# rpb-7 (DNA-directed RNA polymerase II subunit RPB7) in Caenorhabditis elegans [Q9N3C9]

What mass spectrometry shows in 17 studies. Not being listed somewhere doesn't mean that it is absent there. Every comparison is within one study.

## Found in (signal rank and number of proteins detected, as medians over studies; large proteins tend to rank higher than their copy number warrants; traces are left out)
* embryo [rank 1000 of 1900 (1 study)]
* whole body [rank 1900 of 5100 (4 studies, 1700 to 3000)]
* gonad [rank 1400 of 2500 (1 study)]
* whole organism [rank 2200 of 4800 (4 studies, 380 to 3000)]
* whole animal [rank 2500 of 5000 (3 studies, 2000 to 2500)]
* young adult [rank 2700 of 5400 (1 study)]

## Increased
* adult day 10 vs adult day 5 [single whole adult Caenorhabditis elegans worms]: quantified only in Day 10 (n=10)

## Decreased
* added Hsp17 vs no added chaperone [soluble fraction of lysate from non-synchronized hsp-17 deletion Caenorhabditis elegans heated at 37 °C]: 1.7x (n=4)
* added Sip1 vs no added chaperone [soluble fraction of lysate from non-synchronized hsp-17 deletion Caenorhabditis elegans heated at 37 °C]: 1.5x (n=4)
* added Sip1 vs no added chaperone [insoluble fraction of lysate from non-synchronized hsp-17 deletion Caenorhabditis elegans heated at 37 °C]: 1.7x (n=4)

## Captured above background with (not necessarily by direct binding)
* ENDU-2::EGFP pull-down vs control pull-down [anti-GFP immunoprecipitates from Caenorhabditis elegans animals]: quantified only in ENDU-2 IP (n=2)

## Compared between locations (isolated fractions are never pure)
* gonad vs intestine, tissue pooled from five worms [Caenorhabditis elegans]: 6.1x higher (n=4)